== TG 20:1_18:1_18:1 ==

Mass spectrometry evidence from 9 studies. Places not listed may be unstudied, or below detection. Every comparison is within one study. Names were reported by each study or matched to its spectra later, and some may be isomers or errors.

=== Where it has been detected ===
- skeletal muscle (Danio rerio) — 1 study
- bone (Homo sapiens) — 1 study
- superior frontal grey matter (Homo sapiens) — 1 study
- superior frontal white matter (Homo sapiens) — 1 study
- superior parietal grey matter (Homo sapiens) — 1 study
- superior parietal white matter (Homo sapiens) — 1 study
- A375 cells (Homo sapiens) — 1 study
- MIA PaCa-2 cells (Homo sapiens) — 1 study
- adipocyte spheroids (Homo sapiens) — 1 study
- liver (Mus musculus) — 1 study
- bone marrow-derived macrophages (Mus musculus) — 1 study

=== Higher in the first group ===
- LPS plus IFNγ vs untreated — bone marrow-derived macrophages from mice — 13-fold (n=4)
- hepatocyte-specific Fitm2 knockout vs floxed control — liver of chow-fed mice — 3.8-fold (n=5)
- 3 days after induction of differentiation vs preadipocytes — primary human subcutaneous white preadipocytes expanded in culture and differentiated into adipocytes — 4.1-fold (n=3)